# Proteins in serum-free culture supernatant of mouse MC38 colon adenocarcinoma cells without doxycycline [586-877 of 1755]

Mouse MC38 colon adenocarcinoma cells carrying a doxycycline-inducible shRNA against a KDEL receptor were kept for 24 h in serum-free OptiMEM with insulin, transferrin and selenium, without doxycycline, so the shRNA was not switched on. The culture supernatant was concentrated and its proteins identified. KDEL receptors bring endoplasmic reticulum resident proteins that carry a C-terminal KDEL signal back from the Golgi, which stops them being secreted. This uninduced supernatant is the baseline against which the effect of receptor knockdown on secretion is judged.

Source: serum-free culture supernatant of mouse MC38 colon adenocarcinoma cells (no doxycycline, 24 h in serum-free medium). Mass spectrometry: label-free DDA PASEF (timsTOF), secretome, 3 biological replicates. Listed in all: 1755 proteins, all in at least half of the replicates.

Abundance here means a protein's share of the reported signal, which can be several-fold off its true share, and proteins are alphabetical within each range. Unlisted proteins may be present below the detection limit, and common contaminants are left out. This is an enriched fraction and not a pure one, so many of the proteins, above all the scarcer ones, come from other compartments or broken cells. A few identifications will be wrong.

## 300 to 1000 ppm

| Gene | Name | Usual location |
| --- | --- | --- |
| Alyref | THO complex subunit 4 | nucleus and cytoplasm |
| B2m | Beta-2-microglobulin | secreted |
| Bccip | BRCA2 and CDKN1A-interacting protein | nucleus and cytoplasm |
| Blvra | Biliverdin reductase A | cytoplasm and cytosol |
| C1ra | Complement C1r-A subcomponent | secreted and cell surface |
| Capza1 | F-actin-capping protein subunit alpha-1 | cytoplasm and cytoskeleton |
| Cd2ap | CD2-associated protein | cytoplasm and cytoskeleton |
| Cd9 | CD9 antigen | cell membrane and membrane |
| Clec11a | C-type lectin domain family 11 member A | cytoplasm and secreted |
| Cops2 | COP9 signalosome complex subunit 2 | cytoplasm and nucleus |
| Cops5 | COP9 signalosome complex subunit 5 | cytoplasm and cytosol |
| Coro1c | Coronin-1C | cell membrane and cell projection |
| Cyfip1 | Cytoplasmic FMR1-interacting protein 1 | cytoplasm and perinuclear region |
| Dcps | m7GpppX diphosphatase | cytoplasm and nucleus |
| Denr | Density-regulated protein | cytoplasm |
| Dlg1 | Disks large homolog 1 | cell membrane and basolateral cell membrane |
| Dync1h1 | Cytoplasmic dynein 1 heavy chain 1 | cytoplasm and cytoskeleton |
| Dync1i2 | Cytoplasmic dynein 1 intermediate chain 2 | cytoplasm and cytoskeleton |
| Eea1 | Early endosome antigen 1 | cytoplasm and early endosome membrane |
| Eif2s3x | Eukaryotic translation initiation factor 2 subunit 3, X-linked | cytoplasm and cytosol |
| Eif3c | Eukaryotic translation initiation factor 3 subunit C | cytoplasm |
| Farsa | Phenylalanine--tRNA ligase alpha subunit | cytoplasm |
| Gspt1 | Eukaryotic peptide chain release factor GTP-binding subunit ERF3A |  |
| Gxylt1 | Glucoside xylosyltransferase 1 | membrane |
| Hexa | Beta-hexosaminidase subunit alpha | lysosome |
| Hnrnpll | Heterogeneous nuclear ribonucleoprotein L-like |  |
| Lrrfip1 | Leucine-rich repeat flightless-interacting protein 1 | nucleus and cytoplasm |
| Mta2 | Metastasis-associated protein MTA2 | nucleus |
| Nudt21 | Cleavage and polyadenylation specificity factor subunit 5 | nucleus and cytoplasm |
| Pafah1b2 | Platelet-activating factor acetylhydrolase IB subunit alpha2 | cytoplasm |
| Pcm1 | Pericentriolar material 1 protein | cytoplasm and cytoskeleton |
| Plod1 | Procollagen-lysine,2-oxoglutarate 5-dioxygenase 1 | rough endoplasmic reticulum membrane |
| Psmc2 | 26S proteasome regulatory subunit 7 | cytoplasm |
| Psmd12 | 26S proteasome non-ATPase regulatory subunit 12 |  |
| Psmg1 | Proteasome assembly chaperone 1 | cytoplasm and endoplasmic reticulum |
| Rnase4 | Ribonuclease 4 | secreted |
| Rps20 | Small ribosomal subunit protein uS10 | cytoplasm |
| Rps26 | Small ribosomal subunit protein eS26 | cytoplasm and cytosol |
| Rps6 | Small ribosomal subunit protein eS6 | cytoplasm and nucleus |
| Rrbp1 | Ribosome-binding protein 1 | endoplasmic reticulum |
| Rtn4 | Reticulon-4 | endoplasmic reticulum and cell membrane |
| Sf1 | Splicing factor 1 | nucleus |
| Sf3b3 | Splicing factor 3B subunit 3 | nucleus |
| Snrnp200 | U5 small nuclear ribonucleoprotein 200 kDa helicase | nucleus |
| Sptan1 | Spectrin alpha chain, non-erythrocytic 1 | cytoplasm and cytoskeleton |
| Tcea1 | Transcription elongation factor A protein 1 | nucleus |
| Upf1 | Regulator of nonsense transcripts 1 | cytoplasm and p-body |
| Vcam1 | Vascular cell adhesion protein 1 | cell membrane and secreted |
| Yars1 | Tyrosine--tRNA ligase, cytoplasmic | cytoplasm and nucleus |
| Ythdf2 | YTH domain-containing family protein 2 | cytoplasm and cytosol |

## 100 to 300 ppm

| Gene | Protein name | Usual location |
| --- | --- | --- |
| Abce1 | ATP-binding cassette sub-family E member 1 | cytoplasm and mitochondrion |
| Abcf1 | ATP-binding cassette sub-family F member 1 | cytoplasm and nucleus |
| Acat2 | Acetyl-CoA acetyltransferase, cytosolic | cytoplasm and cytosol |
| Actr1a | Alpha-centractin | cytoplasm and cytoskeleton |
| Actr2 | Actin-related protein 2 | cytoplasm and cytoskeleton |
| Adh5 | Alcohol dehydrogenase class-3 | cytoplasm |
| Adh7 | All-trans-retinol dehydrogenase [NAD(+)] ADH7 | cytoplasm |
| Adrm1 | Proteasomal ubiquitin receptor ADRM1 | cytoplasm and nucleus |
| Angptl2 | Angiopoietin-related protein 2 | secreted |
| Anln | Anillin | nucleus and cytoplasm |
| Anp32b | Acidic leucine-rich nuclear phosphoprotein 32 family member B | nucleus |
| Ap2a2 | AP-2 complex subunit alpha-2 | cell membrane and membrane |
| Ap2b1 | AP-2 complex subunit beta | cell membrane and membrane |
| Aprt | Adenine phosphoribosyltransferase | cytoplasm |
| Arf3 | ADP-ribosylation factor 3 | Golgi and cytoplasm |
| Arih1 | E3 ubiquitin-protein ligase ARIH1 | cytoplasm and nucleus |
| Arpc2 | Actin-related protein 2/3 complex subunit 2 | cytoplasm and cytoskeleton |
| Arpc3 | Actin-related protein 2/3 complex subunit 3 | cytoplasm and cytoskeleton |
| Atp1a1 | Sodium/potassium-transporting ATPase subunit alpha-1 | cell membrane and basolateral cell membrane |
| Birc6 | Dual E2 ubiquitin-conjugating enzyme/E3 ubiquitin-protein ligase BIRC6 | Golgi and endosome |
| Bmp1 | Bone morphogenetic protein 1 | Golgi and secreted |
| Btd | Biotinidase | secreted and extracellular space |
| Btf3l4 | Transcription factor BTF3 homolog 4 |  |
| Bub3 | Mitotic checkpoint protein BUB3 | nucleus and chromosome |
| Bud31 | Protein BUD31 homolog | nucleus |
| Bzw1 | eIF5-mimic protein 2 |  |
| Cachd1 | VWFA and cache domain-containing protein 1 | membrane |
| Cant1 | Soluble calcium-activated nucleotidase 1 | endoplasmic reticulum and Golgi |
| Canx | Calnexin | endoplasmic reticulum and mitochondrion |
| Capza2 | F-actin-capping protein subunit alpha-2 |  |
| Capzb | F-actin-capping protein subunit beta | cytoplasm and cytoskeleton |
| Cast | Calpastatin |  |
| Cbr3 | Carbonyl reductase [NADPH] 3 | cytoplasm |
| Cbx5 | Chromobox protein homolog 5 | nucleus and chromosome |
| Cd109 | CD109 antigen | cell membrane |
| Cd151 | CD151 antigen | cell membrane |
| Cdkn2aip | CDKN2A-interacting protein | nucleus and nucleoplasm |
| Chd4 | Chromodomain-helicase-DNA-binding protein 4 | nucleus and cytoplasm |
| Clasp1 | CLIP-associating protein 1 | cytoplasm and cytoskeleton |
| Clic1 | Chloride intracellular channel protein 1 | nucleus and cytoplasm |
| Copa | Coatomer subunit alpha | cytoplasm and Golgi |
| Cops6 | COP9 signalosome complex subunit 6 | cytoplasm and nucleus |
| Cox17 | Cytochrome c oxidase copper chaperone | mitochondrion and cytoplasm |
| Cp | Ceruloplasmin | secreted |
| Cpox | Oxygen-dependent coproporphyrinogen-III oxidase, mitochondrial | mitochondrion |
| Cpq | Carboxypeptidase Q | endoplasmic reticulum and Golgi |
| Cpsf6 | Cleavage and polyadenylation specificity factor subunit 6 | nucleus and nucleoplasm |
| Ctnna1 | Catenin alpha-1 | cytoplasm and cytoskeleton |
| Cul3 | Cullin-3 | nucleus and Golgi |
| Dazap1 | DAZ-associated protein 1 | cytoplasm and nucleus |
| Dctn2 | Dynactin subunit 2 | cytoplasm and cytoskeleton |
| Ddi2 | Protein DDI1 homolog 2 | cytoplasm and cytosol |
| Ddt | D-dopachrome decarboxylase | cytoplasm |
| Ddx1 | ATP-dependent RNA helicase DDX1 | nucleus and cytoplasm |
| Ddx17 | Probable ATP-dependent RNA helicase DDX17 | nucleus and nucleolus |
| Ddx21 | Nucleolar RNA helicase 2 | nucleus and nucleolus |
| Ddx42 | ATP-dependent RNA helicase DDX42 | cytoplasm and nucleus |
| Dkc1 | H/ACA ribonucleoprotein complex subunit DKC1 | nucleus and nucleolus |
| Dnpep | Aspartyl aminopeptidase | cytoplasm |
| Drg1 | Developmentally-regulated GTP-binding protein 1 | nucleus and cytoplasm |
| Dynll1 | Dynein light chain 1, cytoplasmic | cytoplasm and cytoskeleton |
| Ecm1 | Extracellular matrix protein 1 | secreted and extracellular space |
| Efna1 | Ephrin-A1 | cell membrane and secreted |
| Ehd2 | EH domain-containing protein 2 | cell membrane and membrane |
| Eif3d | Eukaryotic translation initiation factor 3 subunit D | cytoplasm |
| Eif3e | Eukaryotic translation initiation factor 3 subunit E | cytoplasm and nucleus |
| Eif3f | Eukaryotic translation initiation factor 3 subunit F | cytoplasm |
| Eif3k | Eukaryotic translation initiation factor 3 subunit K | nucleus and cytoplasm |
| Eif3m | Eukaryotic translation initiation factor 3 subunit M | cytoplasm |
| Eif4g1 | Eukaryotic translation initiation factor 4 gamma 1 | cytoplasm and nucleus |
| Elob | Elongin-B | nucleus |
| Eps8l2 | Epidermal growth factor receptor kinase substrate 8-like protein 2 | cytoplasm and cell projection |
| Ero1a | ERO1-like protein alpha | endoplasmic reticulum and Golgi |
| Erp44 | Endoplasmic reticulum resident protein 44 | endoplasmic reticulum |
| Fam3c | Protein FAM3C | secreted and cytoplasmic vesicle |
| Fam50a | Protein FAM50A | nucleus |
| Farsb | Phenylalanine--tRNA ligase beta subunit | cytoplasm |
| Flii | Protein flightless-1 homolog | nucleus and cytoplasm |
| Flnb | Filamin-B | cytoplasm and cell cortex |
| Fstl3 | Follistatin-related protein 3 | secreted and nucleus |
| Fuca1 | Tissue alpha-L-fucosidase | lysosome |
| Fxr1 | RNA-binding protein FXR1 | cytoplasm and cytoplasmic ribonucleoprotein granule |
| G6pdx | Glucose-6-phosphate 1-dehydrogenase X | cytoplasm and cytosol |
| Gabarap | Gamma-aminobutyric acid receptor-associated protein | cytoplasmic vesicle and autophagosome membrane |
| Gas1 | Growth arrest-specific protein 1 | cell membrane |
| Gclc | Glutamate--cysteine ligase catalytic subunit |  |
| Gmps | GMP synthase [glutamine-hydrolyzing] | cytoplasm and cytosol |
| Golm1 | Golgi membrane protein 1 | Golgi |
| Got1 | Aspartate aminotransferase, cytoplasmic | cytoplasm |
| H1-1 | Histone H1.1 | nucleus and chromosome |
| Hgs | Hepatocyte growth factor-regulated tyrosine kinase substrate | cytoplasm and early endosome membrane |
| Hmgb3 | High mobility group protein B3 | nucleus and chromosome |
| Hnrnpm | Heterogeneous nuclear ribonucleoprotein M | nucleus |
| Hspa13 | Heat shock 70 kDa protein 13 | microsome and endoplasmic reticulum |
| Hspa9 | Stress-70 protein, mitochondrial | mitochondrion and nucleus |
| Huwe1 | E3 ubiquitin-protein ligase HUWE1 | cytoplasm and nucleus |
| Ide | Insulin-degrading enzyme | cytoplasm and cytosol |
| Igsf8 | Immunoglobulin superfamily member 8 | cell membrane |
| Ilf2 | Interleukin enhancer-binding factor 2 | nucleus and nucleolus |
| Ilf3 | Interleukin enhancer-binding factor 3 | nucleus and nucleolus |
| Impdh2 | Inosine-5'-monophosphate dehydrogenase 2 | cytoplasm and nucleus |
| Inpp1 | Inositol polyphosphate 1-phosphatase |  |
| Irf2bp2 | Interferon regulatory factor 2-binding protein 2 | cytoplasm and nucleus |
| Itgb1 | Integrin beta-1 | cell membrane and cell projection |
| Lars1 | Leucine--tRNA ligase, cytoplasmic | cytoplasm |
| Lasp1 | LIM and SH3 domain protein 1 | cytoplasm and cell cortex |
| Lima1 | LIM domain and actin-binding protein 1 | cytoplasm and cell junction |
| Lrba | Lipopolysaccharide-responsive and beige-like anchor protein | cell membrane and endoplasmic reticulum |
| Magoh | Protein mago nashi homolog | nucleus and cytoplasm |
| Man2a1 | Alpha-mannosidase 2 | Golgi |
| Map1b | Microtubule-associated protein 1B | cytoplasm and cytoskeleton |
| Map2k1 | Dual specificity mitogen-activated protein kinase kinase 1 | cytoplasm and cytoskeleton |
| Mapk1 | Mitogen-activated protein kinase 1 | cytoplasm and cytoskeleton |
| Mcm2 | DNA replication licensing factor MCM2 | nucleus and chromosome |
| Mdh2 | Malate dehydrogenase, mitochondrial | mitochondrion |
| Minpp1 | Multiple inositol polyphosphate phosphatase 1 | endoplasmic reticulum and secreted |
| Mmp14 | Matrix metalloproteinase-14 | cell membrane and melanosome |
| Mov10 | Putative helicase MOV-10 | cytoplasm and p-body |
| Mrc2 | C-type mannose receptor 2 | membrane |
| Mt1 | Metallothionein-1 |  |
| Mt2 | Metallothionein-2 |  |
| Mtrex | Exosome RNA helicase MTR4 | nucleus and nucleoplasm |
| Mvd | Diphosphomevalonate decarboxylase | cytoplasm |
| Naa15 | N-alpha-acetyltransferase 15, NatA auxiliary subunit | cytoplasm and nucleus |
| Nampt | Nicotinamide phosphoribosyltransferase | nucleus and cytoplasm |
| Nars1 | Asparagine--tRNA ligase, cytoplasmic | cytoplasm |
| Naxe | NAD(P)H-hydrate epimerase | mitochondrion and secreted |
| Ncbp1 | Nuclear cap-binding protein subunit 1 | nucleus and cytoplasm |
| Nckap1 | Nck-associated protein 1 | cell membrane and cell projection |
| Nedd4 | E3 ubiquitin-protein ligase NEDD4 | cytoplasm and nucleus |
| Nedd8 | Ubiquitin-like protein NEDD8 | nucleus |
| Nes | Nestin |  |
| Neu1 | Sialidase-1 | lysosome and cell membrane |
| Niban1 | Protein Niban 1 | cytoplasm and membrane |
| Nme1 | Nucleoside diphosphate kinase A | cytoplasm and nucleus |
| Nop16 | Nucleolar protein 16 | nucleus and nucleolus |
| Nudc | Nuclear migration protein nudC | cytoplasm and cytoskeleton |
| Nudt5 | ADP-sugar pyrophosphatase | nucleus |
| Numa1 | Nuclear mitotic apparatus protein 1 | nucleus and nucleoplasm |
| Nup50 | Nuclear pore complex protein Nup50 | nucleus and nuclear pore complex |
| Nxn | Nucleoredoxin | cytoplasm and cytosol |
| Oaf | Out at first protein homolog |  |
| Oga | Protein O-GlcNAcase | cytoplasm and nucleus |
| Olfml2b | Olfactomedin-like protein 2B | secreted |
| Pabpn1 | Polyadenylate-binding protein 2 | cytoplasm and nucleus |
| Park7 | Parkinson disease protein 7 homolog | cell membrane and cytoplasm |
| Pdia6 | Protein disulfide-isomerase A6 | endoplasmic reticulum and cell membrane |
| Pfdn2 | Prefoldin subunit 2 | nucleus and cytoplasm |
| Pfdn6 | Prefoldin subunit 6 |  |
| Pgk2 | Phosphoglycerate kinase 2 | cytoplasm |
| Pgp | Glycerol-3-phosphate phosphatase |  |
| Pin1 | Peptidyl-prolyl cis-trans isomerase NIMA-interacting 1 | nucleus and cytoplasm |
| Pitpna | Phosphatidylinositol transfer protein alpha isoform | cytoplasm and nucleus |
| Plbd2 | Putative phospholipase B-like 2 | lysosome |
| Plpbp | Pyridoxal phosphate homeostasis protein |  |
| Ppm1g | Protein phosphatase 1G | nucleus and membrane |
| Ppp1r7 | Protein phosphatase 1 regulatory subunit 7 | nucleus |
| Ppp2r2a | Serine/threonine-protein phosphatase 2A 55 kDa regulatory subunit B alpha isoform |  |
| Ppp2r5c | Serine/threonine-protein phosphatase 2A 56 kDa regulatory subunit gamma isoform | nucleus and chromosome |
| Ppp4r2 | Serine/threonine-protein phosphatase 4 regulatory subunit 2 | cytoplasm and cytoskeleton |
| Prep | Prolyl endopeptidase | cytoplasm |
| Prkar2b | cAMP-dependent protein kinase type II-beta regulatory subunit | cytoplasm and cell membrane |
| Prkcsh | Glucosidase 2 subunit beta | endoplasmic reticulum |
| Prpsap2 | Phosphoribosyl pyrophosphate synthase-associated protein 2 |  |
| Prrc2c | Protein PRRC2C | cytoplasm and stress granule |
| Psmb5 | Proteasome subunit beta type-5 | cytoplasm and nucleus |
| Psmb6 | Proteasome subunit beta type-6 | cytoplasm and nucleus |
| Psmd6 | 26S proteasome non-ATPase regulatory subunit 6 |  |
| Psme2 | Proteasome activator complex subunit 2 |  |
| Purb | Transcriptional regulator protein Pur-beta | nucleus |
| Rab1a | Ras-related protein Rab-1A | Golgi and endoplasmic reticulum |
| Ranbp2 | E3 SUMO-protein ligase RanBP2 | nucleus and nuclear pore complex |
| Rap1b | Ras-related protein Rap-1b | cell membrane and cytoplasm |
| Rbm26 | RNA-binding protein 26 |  |
| Rbm3 | RNA-binding protein 3 | nucleus and cytoplasm |
| Rbm39 | RNA-binding protein 39 | nucleus |
| Rbm8a | RNA-binding protein 8A | nucleus and cytoplasm |
| Rhox5 | Homeobox protein Rhox5 | nucleus |
| Rnaseh2c | Ribonuclease H2 subunit C | nucleus |
| Rnf2 | E3 ubiquitin-protein ligase RING2 | nucleus and cytoplasm |
| Rnh1 | Ribonuclease inhibitor | cytoplasm and nucleus |
| Rpia | Ribose-5-phosphate isomerase |  |
| Rpl21 | Large ribosomal subunit protein eL21 | cytoplasm and cytosol |
| Rpl22 | Large ribosomal subunit protein eL22 | cytoplasm |
| Rpl7 | Large ribosomal subunit protein uL30 | cytoplasm |
| Rpl8 | Large ribosomal subunit protein uL2 | cytoplasm |
| Rprd1b | Regulation of nuclear pre-mRNA domain-containing protein 1B | nucleus |
| Rps15 | Small ribosomal subunit protein uS19 | cytoplasm |
| Rps19 | Small ribosomal subunit protein eS19 | cytoplasm and nucleus |
| Rrm2 | Ribonucleoside-diphosphate reductase subunit M2 | cytoplasm and nucleus |
| Rsu1 | Ras suppressor protein 1 |  |
| Rtcb | RNA-splicing ligase RtcB homolog | nucleus and cytoplasm |
| Sae1 | SUMO-activating enzyme subunit 1 | nucleus |
| Safb | Scaffold attachment factor B1 | nucleus |
| Sbds | Ribosome maturation protein SBDS | cytoplasm and nucleus |
| Sec23a | Protein transport protein Sec23A | cytoplasmic vesicle and copii-coated vesicle membrane |
| Sec23ip | SEC23-interacting protein | cytoplasmic vesicle and copii-coated vesicle membrane |
| Sema7a | Semaphorin-7A | cell membrane |
| Septin11 | Septin-11 | cytoplasm and cytoskeleton |
| Sf3b5 | Splicing factor 3B subunit 5 | nucleus |
| Slc16a1 | Monocarboxylate transporter 1 | cell membrane and basolateral cell membrane |
| Sltm | SAFB-like transcription modulator | nucleus |
| Snrnp40 | U5 small nuclear ribonucleoprotein 40 kDa protein | nucleus |
| Snrpa | U1 small nuclear ribonucleoprotein A | nucleus |
| Snx12 | Sorting nexin-12 | membrane |
| Snx5 | Sorting nexin-5 | endosome and early endosome |
| Sod1 | Superoxide dismutase [Cu-Zn] | cytoplasm and nucleus |
| Srrm2 | Serine/arginine repetitive matrix protein 2 | nucleus |
| Srrt | Serrate RNA effector molecule homolog | nucleus and nucleoplasm |
| Srsf3 | Serine/arginine-rich splicing factor 3 | nucleus and cytoplasm |
| Srsf9 | Serine/arginine-rich splicing factor 9 | nucleus |
| Ssrp1 | FACT complex subunit SSRP1 | nucleus and chromosome |
| Stxbp1 | Syntaxin-binding protein 1 | cytoplasm and cytosol |
| Sub1 | Activated RNA polymerase II transcriptional coactivator p15 | nucleus |
| Sugt1 | Protein SGT1 homolog | cytoplasm and nucleus |
| Tardbp | TAR DNA-binding protein 43 | nucleus and cytoplasm |
| Tcof1 | Treacle protein | nucleus and nucleolus |
| Tfpi | Tissue factor pathway inhibitor | secreted |
| Tial1 | Nucleolysin TIAR | nucleus and cytoplasm |
| Tnks1bp1 | 182 kDa tankyrase-1-binding protein | nucleus and cytoplasm |
| Tnpo3 | Transportin-3 | nucleus and cytoplasm |
| Trnt1 | CCA tRNA nucleotidyltransferase 1, mitochondrial | mitochondrion and cytoplasm |
| Twf2 | Twinfilin-2 | cytoplasm and cytoskeleton |
| Uap1l1 | UDP-N-acetylhexosamine pyrophosphorylase-like protein 1 |  |
| Ubap2 | Ubiquitin-associated protein 2 | nucleus and chromosome |
| Ubap2l | Ubiquitin-associated protein 2-like | nucleus and chromosome |
| Ube2k | Ubiquitin-conjugating enzyme E2 K | cytoplasm |
| Ubqln1 | Ubiquilin-1 | nucleus and cytoplasm |
| Ubxn7 | UBX domain-containing protein 7 | nucleus |
| Uchl5 | Ubiquitin carboxyl-terminal hydrolase isozyme L5 | cytoplasm and nucleus |
| Uso1 | General vesicular transport factor p115 | cytoplasm and cytosol |
| Utp3 | Something about silencing protein 10 | nucleus and nucleolus |
| Uxs1 | UDP-glucuronic acid decarboxylase 1 | Golgi |
| Vapa | Vesicle-associated membrane protein-associated protein A | endoplasmic reticulum and cell membrane |
| Vasn | Vasorin | membrane |
| Vps35 | Vacuolar protein sorting-associated protein 35 | cytoplasm and membrane |
| Vrk1 | Serine/threonine-protein kinase VRK1 | nucleus and cytoplasm |
| Wac | WW domain-containing adapter protein with coiled-coil | nucleus |
| Wdr12 | Ribosome biogenesis protein WDR12 | nucleus and nucleolus |
| Wipf2 | WAS/WASL-interacting protein family member 2 | cytoplasm and cytoskeleton |
| Xpo1 | Exportin-1 | cytoplasm and nucleus |
| Znf207 | BUB3-interacting and GLEBS motif-containing protein ZNF207 | nucleus and chromosome |